## Proteome of human VM-Cub-1 urothelial carcinoma cells (vector-only control) (1 to 479 of 2395)

VM-Cub-1 is a human bladder carcinoma cell line of the basal-squamous subtype with epithelioid morphology. These are empty-vector transduced control cells from a study in which HDAC5 overexpression was examined. Whole-cell lysates were measured by label-free mass spectrometry.

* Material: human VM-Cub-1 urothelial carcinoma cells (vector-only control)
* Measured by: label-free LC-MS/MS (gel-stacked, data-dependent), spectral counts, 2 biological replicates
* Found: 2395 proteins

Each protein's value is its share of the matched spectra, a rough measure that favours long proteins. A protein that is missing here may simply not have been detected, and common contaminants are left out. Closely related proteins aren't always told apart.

* PLEC Plectin; 1.3%
* AHNAK Neuroblast differentiation-associated protein AHNAK; 0.85%
* FASN Fatty acid synthase; 0.61%
* KRT19 Keratin, type I cytoskeletal 19; 0.5%
* PRKDC DNA-dependent protein kinase catalytic subunit; 0.49%
* HSPD1 60 kDa heat shock protein, mitochondrial; 0.46%
* MYH9 Myosin-9; 0.4%
* SPTAN1 Spectrin alpha chain, non-erythrocytic 1; 0.39%
* CLTC Clathrin heavy chain 1; 0.39%
* HSP90AA1 Heat shock protein HSP 90-alpha; 0.38%
* ACTG1 Actin, cytoplasmic 2; 0.37%
* SLC3A2 Amino acid transporter heavy chain SLC3A2; 0.36%
* MYOF Myoferlin; 0.33%
* FLNA Filamin-A; 0.33%
* KRT7 Keratin, type II cytoskeletal 7; 0.32%
* HSPA5 Endoplasmic reticulum chaperone BiP; 0.29%
* P4HB Protein disulfide-isomerase; 0.29%
* FLNB Filamin-B; 0.29%
* GANAB Neutral alpha-glucosidase AB; 0.28%
* TUBA1B Tubulin alpha-1B chain; 0.28%
* LRPPRC Leucine-rich PPR motif-containing protein, mitochondrial; 0.28%
* DHX9 ATP-dependent RNA helicase A; 0.28%
* ACTN1 Alpha-actinin-1; 0.27%
* ANXA2 Annexin A2; 0.27%
* ATP5F1A ATP synthase F(1) complex subunit alpha, mitochondrial; 0.26%
* HSPA9 Stress-70 protein, mitochondrial; 0.26%
* SNRNP200 U5 small nuclear ribonucleoprotein 200 kDa helicase; 0.26%
* SPTBN1 Spectrin beta chain, non-erythrocytic 1; 0.26%
* ATP5F1B ATP synthase F(1) complex subunit beta, mitochondrial; 0.25%
* EEF2 Elongation factor 2; 0.25%
* LMNA Prelamin-A/C; 0.25%
* PKM Pyruvate kinase PKM; 0.25%
* HNRNPU Heterogeneous nuclear ribonucleoprotein U; 0.24%
* HNRNPA1 Heterogeneous nuclear ribonucleoprotein A1; 0.24%
* ACTN4 Alpha-actinin-4; 0.24%
* PDIA3 Protein disulfide-isomerase A3; 0.23%
* EEF1G Elongation factor 1-gamma; 0.22%
* NCL Nucleolin; 0.22%
* HSP90B1 Endoplasmin; 0.22%
* HSPA8 Heat shock cognate 71 kDa protein; 0.22%
* NUMA1 Nuclear mitotic apparatus protein 1; 0.22%
* ITGB4 Integrin beta-4; 0.22%
* GAPDH Glyceraldehyde-3-phosphate dehydrogenase; 0.22%
* HSP90AB1 Heat shock protein HSP 90-beta; 0.21%
* ENO1 Alpha-enolase; 0.21%
* HNRNPK Heterogeneous nuclear ribonucleoprotein K; 0.21%
* EIF3A Eukaryotic translation initiation factor 3 subunit A; 0.21%
* HNRNPA2B1 Heterogeneous nuclear ribonucleoproteins A2/B1; 0.21%
* PRPF8 Pre-mRNA-processing-splicing factor 8; 0.2%
* EEF1A1 Elongation factor 1-alpha 1; 0.2%
* ITGA6 Integrin alpha-6; 0.2%
* VCP Transitional endoplasmic reticulum ATPase; 0.2%
* H4C1 Histone H4; 0.2%
* ATP1A1 Sodium/potassium-transporting ATPase subunit alpha-1; 0.2%
* TUBB Tubulin beta chain; 0.19%
* DSP Desmoplakin; 0.19%
* IQGAP1 Ras GTPase-activating-like protein IQGAP1; 0.19%
* SLC25A5 ADP/ATP translocase 2; 0.19%
* DYNC1H1 Cytoplasmic dynein 1 heavy chain 1; 0.18%
* PDIA4 Protein disulfide-isomerase A4; 0.18%
* SF3B1 Splicing factor 3B subunit 1; 0.18%
* KRT18 Keratin, type I cytoskeletal 18; 0.18%
* JUP Junction plakoglobin; 0.18%
* TFRC Transferrin receptor protein 1; 0.17%
* DDX5 Probable ATP-dependent RNA helicase DDX5; 0.17%
* EFTUD2 116 kDa U5 small nuclear ribonucleoprotein component; 0.17%
* RANBP2 E3 SUMO-protein ligase RanBP2; 0.17%
* CCT2 T-complex protein 1 subunit beta; 0.17%
* ANXA1 Annexin A1; 0.17%
* UBA1 Ubiquitin-like modifier-activating enzyme 1; 0.17%
* KRT8 Keratin, type II cytoskeletal 8; 0.17%
* SF3B3 Splicing factor 3B subunit 3; 0.17%
* HSPA1A Heat shock 70 kDa protein 1A; 0.16%
* HEATR1 HEAT repeat-containing protein 1; 0.16%
* MATR3 Matrin-3; 0.16%
* TKT Transketolase; 0.16%
* H2BC5 Histone H2B type 1-D; 0.16%
* MSN Moesin; 0.16%
* LMNB1 Lamin-B1; 0.16%
* FSCN1 Fascin; 0.16%
* ALDH18A1 Delta-1-pyrroline-5-carboxylate synthase; 0.15%
* SND1 Staphylococcal nuclease domain-containing protein 1; 0.15%
* HNRNPC Heterogeneous nuclear ribonucleoproteins C1/C2; 0.15%
* VDAC2 Non-selective voltage-gated ion channel VDAC2; 0.15%
* IMMT MICOS complex subunit MIC60; 0.15%
* TUFM Elongation factor Tu, mitochondrial; 0.15%
* XRCC5 X-ray repair cross-complementing protein 5; 0.15%
* MYO1C Unconventional myosin-Ic; 0.15%
* ILF2 Interleukin enhancer-binding factor 2; 0.14%
* RPN1 Dolichyl-diphosphooligosaccharide--protein glycosyltransferase subunit 1; 0.14%
* CCT7 T-complex protein 1 subunit eta; 0.14%
* SLC25A13 Electrogenic aspartate/glutamate antiporter SLC25A13, mitochondrial; 0.14%
* VDAC1 Non-selective voltage-gated ion channel VDAC1; 0.14%
* PPIB Peptidyl-prolyl cis-trans isomerase B; 0.14%
* SHMT2 Serine hydroxymethyltransferase, mitochondrial; 0.14%
* COPA Coatomer subunit alpha; 0.14%
* GOT2 Aspartate aminotransferase, mitochondrial; 0.14%
* CSE1L Exportin-2; 0.13%
* ATP2A2 Sarcoplasmic/endoplasmic reticulum calcium ATPase 2; 0.13%
* ALDOA Fructose-bisphosphate aldolase A; 0.13%
* CTNNA1 Catenin alpha-1; 0.13%
* OPA1 Dynamin-like GTPase OPA1, mitochondrial; 0.13%
* HYOU1 Hypoxia up-regulated protein 1; 0.13%
* MDH2 Malate dehydrogenase, mitochondrial; 0.13%
* CTNND1 Catenin delta-1; 0.13%
* ESYT1 Extended synaptotagmin-1; 0.13%
* HNRNPA3 Heterogeneous nuclear ribonucleoprotein A3; 0.13%
* PPP1CA Serine/threonine-protein phosphatase PP1-alpha catalytic subunit; 0.13%
* GPD2 Glycerol-3-phosphate dehydrogenase, mitochondrial; 0.13%
* EZR Ezrin; 0.13%
* OAT Ornithine aminotransferase, mitochondrial; 0.13%
* IARS1 Isoleucine--tRNA ligase, cytoplasmic; 0.13%
* NOMO2 BOS complex subunit NOMO2; 0.13%
* SUPT16H FACT complex subunit SPT16; 0.12%
* PHB1 Prohibitin 1; 0.12%
* PGK1 Phosphoglycerate kinase 1; 0.12%
* RRBP1 Ribosome-binding protein 1; 0.12%
* PHB2 Prohibitin-2; 0.12%
* EIF3B Eukaryotic translation initiation factor 3 subunit B; 0.12%
* TJP1 Tight junction protein 1; 0.12%
* EGFR Epidermal growth factor receptor; 0.12%
* TCP1 T-complex protein 1 subunit alpha; 0.12%
* ACADVL Very long-chain specific acyl-CoA dehydrogenase, mitochondrial; 0.12%
* GNAI2 Guanine nucleotide-binding protein G(i) subunit alpha-2; 0.12%
* KPNB1 Importin subunit beta-1; 0.12%
* STIP1 Stress-induced-phosphoprotein 1; 0.12%
* ACLY ATP-citrate synthase; 0.12%
* DDX3X ATP-dependent RNA helicase DDX3X; 0.12%
* TPI1 Triosephosphate isomerase; 0.12%
* TPR Nucleoprotein TPR; 0.12%
* HADHA Trifunctional enzyme subunit alpha, mitochondrial; 0.12%
* CAD Multifunctional protein CAD; 0.12%
* LDHA L-lactate dehydrogenase A chain; 0.11%
* CCT8 T-complex protein 1 subunit theta; 0.11%
* EIF4A1 Eukaryotic initiation factor 4A-I; 0.11%
* RPS3 Small ribosomal subunit protein uS3; 0.11%
* DDB1 DNA damage-binding protein 1; 0.11%
* TRIM28 Transcription intermediary factor 1-beta; 0.11%
* ACO2 Aconitate hydratase, mitochondrial; 0.11%
* IARS2 Isoleucine--tRNA ligase, mitochondrial; 0.11%
* SYNCRIP Heterogeneous nuclear ribonucleoprotein Q; 0.11%
* EPRS1 Bifunctional glutamate/proline--tRNA ligase; 0.11%
* ACSL3 Fatty acid CoA ligase Acsl3; 0.11%
* CCT6A T-complex protein 1 subunit zeta; 0.11%
* LMNB2 Lamin-B2; 0.11%
* CCT4 T-complex protein 1 subunit delta; 0.11%
* CCT3 T-complex protein 1 subunit gamma; 0.11%
* ILF3 Interleukin enhancer-binding factor 3; 0.11%
* HNRNPD Heterogeneous nuclear ribonucleoprotein D0; 0.11%
* U2SURP U2 snRNP-associated SURP motif-containing protein; 0.11%
* DLD Dihydrolipoyl dehydrogenase, mitochondrial; 0.11%
* PTBP1 Polypyrimidine tract-binding protein 1; 0.11%
* EPPK1 Epiplakin; 0.11%
* PABPC1 Polyadenylate-binding protein 1; 0.11%
* XRCC6 X-ray repair cross-complementing protein 6; 0.11%
* COPG1 Coatomer subunit gamma-1; 0.11%
* OGDH 2-oxoglutarate dehydrogenase complex component E1; 0.11%
* CCT5 T-complex protein 1 subunit epsilon; 0.11%
* PDIA6 Protein disulfide-isomerase A6; 0.11%
* CTSD Cathepsin D; 0.11%
* IPO5 Importin-5; 0.11%
* SDHA Succinate dehydrogenase [ubiquinone] flavoprotein subunit, mitochondrial; 0.11%
* RAB2A Ras-related protein Rab-2A; 0.11%
* DARS2 Aspartate--tRNA ligase, mitochondrial; 0.11%
* DSG2 Desmoglein-2; 0.11%
* NUP205 Nuclear pore complex protein Nup205; 0.11%
* CORO1C Coronin-1C; 0.11%
* GLUD1 Glutamate dehydrogenase 1, mitochondrial; 0.11%
* MCM3 DNA replication licensing factor MCM3; 0.11%
* KHSRP Far upstream element-binding protein 2; 0.1%
* CALR Calreticulin; 0.1%
* RACK1 Small ribosomal subunit protein RACK1; 0.1%
* RAB1A Ras-related protein Rab-1A; 0.1%
* EIF3L Eukaryotic translation initiation factor 3 subunit L; 0.1%
* RUVBL2 RuvB-like 2; 0.1%
* AP2A1 AP-2 complex subunit alpha-1; 0.1%
* RUVBL1 RuvB-like 1; 0.1%
* MTHFD1L Monofunctional C1-tetrahydrofolate synthase, mitochondrial; 0.1%
* SSRP1 FACT complex subunit SSRP1; 0.1%
* ERO1A ERO1-like protein alpha; 0.1%
* HNRNPH1 Heterogeneous nuclear ribonucleoprotein H; 0.099%
* LDHB L-lactate dehydrogenase B chain; 0.096%
* FXR1 RNA-binding protein FXR1; 0.096%
* PPIA Peptidyl-prolyl cis-trans isomerase A; 0.096%
* CANX Calnexin; 0.096%
* CKAP4 Cytoskeleton-associated protein 4; 0.096%
* HSPH1 Heat shock protein 105 kDa; 0.094%
* LCP1 Plastin-2; 0.094%
* ITGB1 Integrin beta-1; 0.094%
* TMPO Lamina-associated polypeptide 2, isoform alpha; 0.094%
* HNRNPM Heterogeneous nuclear ribonucleoprotein M; 0.094%
* TGM2 Protein-glutamine gamma-glutamyltransferase 2; 0.093%
* RPSA Small ribosomal subunit protein uS2; 0.093%
* XPO1 Exportin-1; 0.093%
* SF3A1 Splicing factor 3A subunit 1; 0.093%
* PSMD2 26S proteasome non-ATPase regulatory subunit 2; 0.093%
* HUWE1 E3 ubiquitin-protein ligase HUWE1; 0.093%
* PRMT1 Protein arginine N-methyltransferase 1; 0.093%
* NDUFS3 NADH dehydrogenase [ubiquinone] iron-sulfur protein 3, mitochondrial; 0.093%
* RPN2 Dolichyl-diphosphooligosaccharide--protein glycosyltransferase subunit 2; 0.093%
* KPNA2 Importin subunit alpha-1; 0.093%
* NUP155 Nuclear pore complex protein Nup155; 0.093%
* SF3A3 Splicing factor 3A subunit 3; 0.091%
* UPF1 Regulator of nonsense transcripts 1; 0.091%
* PLOD3 Multifunctional procollagen lysine hydroxylase and glycosyltransferase LH3; 0.091%
* NPM1 Nucleophosmin; 0.09%
* YWHAB 14-3-3 protein beta/alpha; 0.09%
* ATAD3A ATPase family AAA domain-containing protein 3A; 0.09%
* NUP98 Nuclear pore complex protein Nup98-Nup96; 0.09%
* COPB2 Coatomer subunit beta'; 0.09%
* PRPF19 Pre-mRNA-processing factor 19; 0.09%
* ATL3 Atlastin-3; 0.09%
* DDX39B Spliceosome RNA helicase DDX39B; 0.09%
* VPS35 Vacuolar protein sorting-associated protein 35; 0.088%
* HK1 Hexokinase-1; 0.088%
* MTREX Exosome RNA helicase MTR4; 0.087%
* GCN1 Stalled ribosome sensor GCN1; 0.087%
* ADAR Double-stranded RNA-specific adenosine deaminase; 0.087%
* ACIN1 Apoptotic chromatin condensation inducer in the nucleus; 0.087%
* DHX15 ATP-dependent RNA helicase DHX15; 0.087%
* DDX17 Probable ATP-dependent RNA helicase DDX17; 0.087%
* HSPE1 10 kDa heat shock protein, mitochondrial; 0.087%
* AGPS Alkyldihydroxyacetonephosphate synthase, peroxisomal; 0.087%
* INF2 Inverted formin-2; 0.087%
* QARS1 Glutamine--tRNA ligase; 0.085%
* IMPDH2 Inosine-5'-monophosphate dehydrogenase 2; 0.085%
* GSTP1 Glutathione S-transferase P; 0.085%
* TNPO1 Transportin-1; 0.085%
* EIF3C Eukaryotic translation initiation factor 3 subunit C; 0.085%
* CAP1 Adenylyl cyclase-associated protein 1; 0.084%
* SMARCA5 SWI/SNF-related matrix-associated actin-dependent regulator of chromatin subfamily A member 5; 0.084%
* TBL3 Transducin beta-like protein 3; 0.084%
* NNT NAD(P) transhydrogenase, mitochondrial; 0.084%
* DNAJC13 DnaJ homolog subfamily C member 13; 0.084%
* EMC1 ER membrane protein complex subunit 1; 0.084%
* SFPQ Splicing factor, proline- and glutamine-rich; 0.084%
* SERPINH1 Serpin H1; 0.084%
* RARS1 Arginine--tRNA ligase, cytoplasmic; 0.082%
* PPP2R1A Serine/threonine-protein phosphatase 2A 65 kDa regulatory subunit A alpha isoform; 0.082%
* UFL1 E3 UFM1-protein ligase 1; 0.082%
* LSS Lanosterol synthase; 0.082%
* PA2G4 Proliferation-associated protein 2G4; 0.082%
* PYGL Glycogen phosphorylase, liver form; 0.082%
* GTF2I General transcription factor II-I; 0.081%
* FBL rRNA 2'-O-methyltransferase fibrillarin; 0.081%
* MOGS Mannosyl-oligosaccharide glucosidase; 0.081%
* CD109 CD109 antigen; 0.081%
* PNPT1 Polyribonucleotide nucleotidyltransferase 1, mitochondrial; 0.081%
* DDOST Dolichyl-diphosphooligosaccharide--protein glycosyltransferase 48 kDa subunit; 0.079%
* HNRNPUL1 Heterogeneous nuclear ribonucleoprotein U-like protein 1; 0.079%
* VDAC3 Non-selective voltage-gated ion channel VDAC3; 0.079%
* DDX1 ATP-dependent RNA helicase DDX1; 0.079%
* ATIC Bifunctional purine biosynthesis protein ATIC; 0.078%
* PRDX4 Peroxiredoxin-4; 0.078%
* CS Citrate synthase, mitochondrial; 0.078%
* RBMX RNA-binding motif protein, X chromosome; 0.078%
* AHCY Adenosylhomocysteinase; 0.078%
* NUDT21 Cleavage and polyadenylation specificity factor subunit 5; 0.078%
* EIF4G1 Eukaryotic translation initiation factor 4 gamma 1; 0.078%
* HSD17B4 Peroxisomal multifunctional enzyme type 2; 0.078%
* HSPB1 Heat shock protein beta-1; 0.078%
* UGGT1 UDP-glucose:glycoprotein glucosyltransferase 1; 0.078%
* HNRNPL Heterogeneous nuclear ribonucleoprotein L; 0.078%
* EIF2S3 Eukaryotic translation initiation factor 2 subunit 3; 0.076%
* MCM2 DNA replication licensing factor MCM2; 0.076%
* TACSTD2 Tumor-associated calcium signal transducer 2; 0.075%
* PKP3 Plakophilin-3; 0.075%
* UQCRC2 Cytochrome b-c1 complex subunit 2, mitochondrial; 0.075%
* RPL4 Large ribosomal subunit protein uL4; 0.075%
* PRDX1 Peroxiredoxin-1; 0.075%
* XRN2 5'-3' exoribonuclease 2; 0.075%
* GFM1 Elongation factor G, mitochondrial; 0.075%
* RAN GTP-binding nuclear protein Ran; 0.075%
* UQCRC1 Cytochrome b-c1 complex subunit 1, mitochondrial; 0.075%
* CCAR2 Cell cycle and apoptosis regulator protein 2; 0.075%
* TRAP1 Heat shock protein 75 kDa, mitochondrial; 0.075%
* TLN1 Talin-1; 0.075%
* ITGA3 Integrin alpha-3; 0.075%
* MCM7 DNA replication licensing factor MCM7; 0.075%
* NOLC1 Nucleolar and coiled-body phosphoprotein 1; 0.075%
* TARS1 Threonine--tRNA ligase 1, cytoplasmic; 0.075%
* H2AC7 Histone H2A type 1-D; 0.075%
* PARP1 Poly [ADP-ribose] polymerase 1; 0.075%
* P4HA1 Prolyl 4-hydroxylase subunit alpha-1; 0.075%
* FAT2 Protocadherin Fat 2; 0.075%
* GPI Glucose-6-phosphate isomerase; 0.072%
* HNRNPUL2 Heterogeneous nuclear ribonucleoprotein U-like protein 2; 0.072%
* RPLP0 Large ribosomal subunit protein uL10; 0.072%
* ATP5PB ATP synthase peripheral stalk subunit b, mitochondrial; 0.072%
* CFL1 Cofilin-1; 0.072%
* YWHAZ 14-3-3 protein zeta/delta; 0.072%
* PFN1 Profilin-1; 0.072%
* BCAM Basal cell adhesion molecule; 0.072%
* DDX42 ATP-dependent RNA helicase DDX42; 0.072%
* SNRNP70 U1 small nuclear ribonucleoprotein 70 kDa; 0.072%
* NUP160 Nuclear pore complex protein Nup160; 0.072%
* NAT10 RNA cytidine acetyltransferase; 0.072%
* RTN4 Reticulon-4; 0.072%
* CYP4F11 Cytochrome P450 4F11; 0.072%
* CSDE1 Cold shock domain-containing protein E1; 0.072%
* SMC3 Structural maintenance of chromosomes protein 3; 0.072%
* STOML2 Stomatin-like protein 2, mitochondrial; 0.07%
* RPL12 Large ribosomal subunit protein uL11; 0.07%
* HNRNPDL Heterogeneous nuclear ribonucleoprotein D-like; 0.07%
* MTHFD1 C-1-tetrahydrofolate synthase, cytoplasmic; 0.07%
* ACTR3 Actin-related protein 3; 0.07%
* CPT1A Carnitine O-palmitoyltransferase 1, liver isoform; 0.07%
* GNL3 Guanine nucleotide-binding protein-like 3; 0.07%
* IPO7 Importin-7; 0.069%
* LONP1 Lon protease homolog, mitochondrial; 0.069%
* KARS1 Lysine--tRNA ligase; 0.069%
* PWP2 Periodic tryptophan protein 2 homolog; 0.069%
* PUF60 Poly(U)-binding-splicing factor PUF60; 0.069%
* CYC1 Cytochrome c1, heme protein, mitochondrial; 0.069%
* HNRNPF Heterogeneous nuclear ribonucleoprotein F; 0.069%
* ALDH1A3 Retinaldehyde dehydrogenase 3; 0.069%
* MARS1 Methionine--tRNA ligase, cytoplasmic; 0.069%
* GNB1 Guanine nucleotide-binding protein G(I)/G(S)/G(T) subunit beta-1; 0.069%
* SAFB Scaffold attachment factor B1; 0.069%
* PGAM1 Phosphoglycerate mutase 1; 0.069%
* THOC2 THO complex subunit 2; 0.069%
* SPTBN2 Spectrin beta chain, non-erythrocytic 2; 0.069%
* CKMT1A Creatine kinase U-type, mitochondrial; 0.067%
* SMARCC1 SWI/SNF complex subunit SMARCC1; 0.067%
* HNRNPR Heterogeneous nuclear ribonucleoprotein R; 0.067%
* RPS10 Small ribosomal subunit protein eS10; 0.067%
* PMPCB Mitochondrial-processing peptidase subunit beta; 0.066%
* PSMC3 26S proteasome regulatory subunit 6A; 0.066%
* CAVIN1 Caveolae-associated protein 1; 0.066%
* GEMIN5 Gem-associated protein 5; 0.066%
* PMPCA Mitochondrial-processing peptidase subunit alpha; 0.066%
* TXNDC5 Thioredoxin domain-containing protein 5; 0.066%
* NDUFS1 NADH-ubiquinone oxidoreductase 75 kDa subunit, mitochondrial; 0.066%
* MDN1 Midasin; 0.066%
* EPHA2 Ephrin type-A receptor 2; 0.066%
* SMC1A Structural maintenance of chromosomes protein 1A; 0.066%
* CPSF7 Cleavage and polyadenylation specificity factor subunit 7; 0.066%
* CAPN1 Calpain-1 catalytic subunit; 0.066%
* VCL Vinculin; 0.066%
* THRAP3 Thyroid hormone receptor-associated protein 3; 0.066%
* HCFC1 Host cell factor 1; 0.066%
* HSPA4 Heat shock 70 kDa protein 4; 0.066%
* LIMA1 LIM domain and actin-binding protein 1; 0.066%
* POLR2B DNA-directed RNA polymerase II subunit RPB2; 0.066%
* RAB14 Ras-related protein Rab-14; 0.064%
* SUN2 SUN domain-containing protein 2; 0.064%
* MCM6 DNA replication licensing factor MCM6; 0.064%
* MTA2 Metastasis-associated protein MTA2; 0.063%
* F3 Tissue factor; 0.063%
* POLR2A DNA-directed RNA polymerase II subunit RPB1; 0.063%
* IGF2BP2 Insulin-like growth factor 2 mRNA-binding protein 2; 0.063%
* FH Fumarate hydratase, mitochondrial; 0.063%
* SRSF1 Serine/arginine-rich splicing factor 1; 0.063%
* PCYOX1 Prenylcysteine oxidase 1; 0.063%
* AP1B1 AP-1 complex subunit beta-1; 0.063%
* PLS3 Plastin-3; 0.063%
* NUP133 Nuclear pore complex protein Nup133; 0.063%
* AARS1 Alanine--tRNA ligase, cytoplasmic; 0.063%
* AP2B1 AP-2 complex subunit beta; 0.063%
* G3BP1 Ras GTPase-activating protein-binding protein 1; 0.063%
* HDLBP Vigilin; 0.063%
* CDC5L Cell division cycle 5-like protein; 0.063%
* TOMM40 Mitochondrial import receptor subunit TOM40 homolog; 0.063%
* GART Trifunctional purine biosynthetic protein adenosine-3; 0.063%
* PLCB3 1-phosphatidylinositol 4,5-bisphosphate phosphodiesterase beta-3; 0.063%
* SCRIB Protein scribble homolog; 0.063%
* COL17A1 Collagen alpha-1(XVII) chain; 0.061%
* PSMC2 26S proteasome regulatory subunit 7; 0.061%
* TAGLN2 Transgelin-2; 0.061%
* GDI2 Rab GDP dissociation inhibitor beta; 0.061%
* EIF3E Eukaryotic translation initiation factor 3 subunit E; 0.06%
* ALDH7A1 Alpha-aminoadipic semialdehyde dehydrogenase; 0.06%
* PSMC4 26S proteasome regulatory subunit 6B; 0.06%
* NCLN BOS complex subunit NCLN; 0.06%
* SF3B2 Splicing factor 3B subunit 2; 0.06%
* EIF3M Eukaryotic translation initiation factor 3 subunit M; 0.06%
* NSDHL Sterol-4-alpha-carboxylate 3-dehydrogenase, decarboxylating; 0.06%
* MRPL15 Large ribosomal subunit protein uL15m; 0.06%
* ETFA Electron transfer flavoprotein subunit alpha, mitochondrial; 0.06%
* ARCN1 Coatomer subunit delta; 0.06%
* NONO Non-POU domain-containing octamer-binding protein; 0.06%
* OXCT1 Succinyl-CoA:3-ketoacid coenzyme A transferase 1, mitochondrial; 0.06%
* PRDX6 Peroxiredoxin-6; 0.06%
* POLD1 DNA polymerase delta catalytic subunit; 0.06%
* RAB7A Ras-related protein Rab-7a; 0.06%
* PSAT1 Phosphoserine aminotransferase; 0.06%
* EIF3I Eukaryotic translation initiation factor 3 subunit I; 0.06%
* SON Protein SON; 0.06%
* SLC7A5 Large neutral amino acids transporter small subunit 1; 0.06%
* AK2 Adenylate kinase 2, mitochondrial; 0.06%
* RBM14 RNA-binding protein 14; 0.06%
* ARF1 ADP-ribosylation factor 1; 0.06%
* CAND1 Cullin-associated NEDD8-dissociated protein 1; 0.06%
* TPP2 Tripeptidyl-peptidase 2; 0.06%
* ELAVL1 ELAV-like protein 1; 0.057%
* KIF5B Kinesin-1 heavy chain; 0.057%
* ATP6V1A V-type proton ATPase catalytic subunit A; 0.057%
* PRDX5 Peroxiredoxin-5, mitochondrial; 0.057%
* PDCD6IP Programmed cell death 6-interacting protein; 0.057%
* FLOT1 Flotillin-1; 0.057%
* HSD17B10 3-hydroxyacyl-CoA dehydrogenase type-2; 0.057%
* FKBP4 Peptidyl-prolyl cis-trans isomerase FKBP4; 0.057%
* G6PD Glucose-6-phosphate 1-dehydrogenase; 0.057%
* EHD4 EH domain-containing protein 4; 0.057%
* GNAI3 Guanine nucleotide-binding protein G(i) subunit alpha-3; 0.057%
* GNB2 Guanine nucleotide-binding protein G(I)/G(S)/G(T) subunit beta-2; 0.057%
* ACAT1 Acetyl-CoA acetyltransferase, mitochondrial; 0.057%
* SFXN1 Sideroflexin-1; 0.057%
* EIF3F Eukaryotic translation initiation factor 3 subunit F; 0.057%
* SLC1A5 Neutral amino acid transporter B(0); 0.057%
* DNM1L Dynamin-1-like protein; 0.057%
* FDFT1 Squalene synthase; 0.057%
* STRAP Serine-threonine kinase receptor-associated protein; 0.057%
* PLOD2 Procollagen-lysine,2-oxoglutarate 5-dioxygenase 2; 0.057%
* NSF Vesicle-fusing ATPase; 0.057%
* COLGALT1 Procollagen galactosyltransferase 1; 0.057%
* NCBP1 Nuclear cap-binding protein subunit 1; 0.057%
* APMAP Adipocyte plasma membrane-associated protein; 0.057%
* FAM83H Protein FAM83H; 0.057%
* COPB1 Coatomer subunit beta; 0.057%
* RBM25 RNA-binding protein 25; 0.057%
* SFN 14-3-3 protein sigma; 0.055%
* XPO5 Exportin-5; 0.054%
* RPS19 Small ribosomal subunit protein eS19; 0.054%
* RPS2 Small ribosomal subunit protein uS5; 0.054%
* LAMB3 Laminin subunit beta-3; 0.054%
* HNRNPAB Heterogeneous nuclear ribonucleoprotein A/B; 0.054%
* POLR1A DNA-directed RNA polymerase I subunit RPA1; 0.054%
* DDX21 Nucleolar RNA helicase 2; 0.054%
* EPS8L2 Epidermal growth factor receptor kinase substrate 8-like protein 2; 0.054%
* PITRM1 Presequence protease, mitochondrial; 0.054%
* PSMD11 26S proteasome non-ATPase regulatory subunit 11; 0.054%
* ETFB Electron transfer flavoprotein subunit beta; 0.054%
* CAV1 Caveolin-1; 0.054%
* RPL7 Large ribosomal subunit protein uL30; 0.054%
* SRP72 Signal recognition particle subunit SRP72; 0.054%
* RIF1 Telomere-associated protein RIF1; 0.054%
* ABCE1 ATP-binding cassette sub-family E member 1; 0.054%
* SMU1 WD40 repeat-containing protein SMU1; 0.054%
* GPC1 Glypican-1; 0.054%
* PCK2 Phosphoenolpyruvate carboxykinase [GTP], mitochondrial; 0.054%
* NPEPPS Puromycin-sensitive aminopeptidase; 0.054%
* CCDC47 PAT complex subunit CCDC47; 0.054%
* PHGDH D-3-phosphoglycerate dehydrogenase; 0.054%
* MCCC2 Methylcrotonoyl-CoA carboxylase beta chain, mitochondrial; 0.054%
* SRSF9 Serine/arginine-rich splicing factor 9; 0.054%
* ERP44 Endoplasmic reticulum resident protein 44; 0.054%
* ANXA5 Annexin A5; 0.054%
* LGALS1 Galectin-1; 0.054%
* NSUN2 RNA cytosine C(5)-methyltransferase NSUN2; 0.054%
* CPSF1 Cleavage and polyadenylation specificity factor subunit 1; 0.054%
* PAICS Bifunctional phosphoribosylaminoimidazole carboxylase/phosphoribosylaminoimidazole succinocarboxamide synthetase; 0.054%
* DAP3 Small ribosomal subunit protein mS29; 0.054%
* ACSL1 Long-chain-fatty-acid--CoA ligase 1; 0.054%
* RPS4X Small ribosomal subunit protein eS4, X isoform; 0.054%
* U2AF2 Splicing factor U2AF 65 kDa subunit; 0.054%
* TIMM44 Mitochondrial import inner membrane translocase subunit TIM44; 0.054%
* SSB Lupus La protein; 0.054%
* MTDH Protein LYRIC; 0.054%
* NCEH1 Neutral cholesterol ester hydrolase 1; 0.054%
* STAT1 Signal transducer and activator of transcription 1-alpha/beta; 0.054%
* APEX1 DNA repair nuclease/redox regulator APEX1; 0.054%
* DARS1 Aspartate--tRNA ligase, cytoplasmic; 0.052%
* RAP1B Ras-related protein Rap-1b; 0.052%
* SLC25A24 Mitochondrial adenyl nucleotide antiporter SLC25A24; 0.052%
* EIF3D Eukaryotic translation initiation factor 3 subunit D; 0.052%
* EFHD2 EF-hand domain-containing protein D2; 0.051%
* TOMM70 Mitochondrial import receptor subunit TOM70; 0.051%
* DDX27 Probable ATP-dependent RNA helicase DDX27; 0.051%
* PRKCSH Glucosidase 2 subunit beta; 0.051%
* ARPC1B Actin-related protein 2/3 complex subunit 1B; 0.051%
* BAIAP2 BAR/IMD domain-containing adapter protein 2; 0.051%
* SLC25A3 Solute carrier family 25 member 3; 0.051%
* TP53BP1 TP53-binding protein 1; 0.051%
* FDXR NADPH:adrenodoxin oxidoreductase, mitochondrial; 0.051%
* VARS1 Valine--tRNA ligase; 0.051%
* RANGAP1 Ran GTPase-activating protein 1; 0.051%
* PSME2 Proteasome activator complex subunit 2; 0.051%
* CTNNB1 Catenin beta-1; 0.051%

Keratins 19 and 7 and the hemidesmosome integrins alpha-6 and beta-4 rank high, consistent with a basal-type epithelial carcinoma line.